# argF Ornithine carbamoyltransferase, Staphylococcus aureus

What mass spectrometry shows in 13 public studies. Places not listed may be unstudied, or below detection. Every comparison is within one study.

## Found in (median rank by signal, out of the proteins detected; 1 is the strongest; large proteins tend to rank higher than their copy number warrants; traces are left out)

  cultured cells  rank 280 of 1300 (10 studies, middle half 220 to 420)

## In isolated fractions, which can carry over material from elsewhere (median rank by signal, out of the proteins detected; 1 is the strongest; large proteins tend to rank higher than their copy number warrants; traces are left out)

  cultured cells, culture medium  rank 170 of 580 (1 study)

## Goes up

  A549 cell infection environment vs TSB medium, in ciprofloxacin-resistant Staphylococcus aureus (strain NCTC 8325 background): 2.3-fold (n=3)
  A549 cell infection environment vs TSB medium, in ciprofloxacin-sensitive Staphylococcus aureus (strain NCTC 8325 background): 3.8-fold (n=3)
  monensin-resistant mutant 3 vs susceptible parent strain, in Staphylococcus aureus USA300 JE2 strains grown in Mueller-Hinton broth: 3.5-fold (n=2)
  monensin-resistant mutant 4 vs susceptible parent strain, in Staphylococcus aureus USA300 JE2 strains grown in Mueller-Hinton broth: 2.4-fold (n=2)
  3.13 µM I16 vs DMSO, stationary phase, in Staphylococcus aureus NCTC 8325 cultures in stationary growth phase: 1.7-fold (n=3)
  6 µM L15 (5 h) vs DMSO, in Staphylococcus aureus USA300 Lac (JE2) cells: 3-fold (n=4)
  6 h vs 3 h of growth, in cells of Staphylococcus aureus USA300 LAC grown in TSB: 4.1-fold (n=4)
  16 h vs 3 h of growth, in cells of Staphylococcus aureus USA300 LAC grown in TSB: 7.5-fold (n=4)
  growth in milk vs growth on bovine serum, in Staphylococcus aureus JE2 (MRSA) cultures grown on agar: 6.6-fold (n=5)

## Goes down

  cefazolin (16 µg/mL) vs untreated, in Staphylococcus aureus USA300 JE2 cultures in BHI broth: 8.8-fold (n=3)
  growth on bovine serum vs growth on BHI, in Staphylococcus aureus JE2 (MRSA) cultures grown on agar: 50-fold (n=5)
  growth in milk vs growth on BHI, in Staphylococcus aureus JE2 (MRSA) cultures grown on agar: 6.6-fold (n=5)
  TiO2 nanotube surface vs plain 3D-printed titanium surface, in Staphylococcus aureus NCTC 8325 bacteria adhered to 3D-printed Ti-6Al-4V ELI surfaces for 8 h: 2.2-fold (n=3)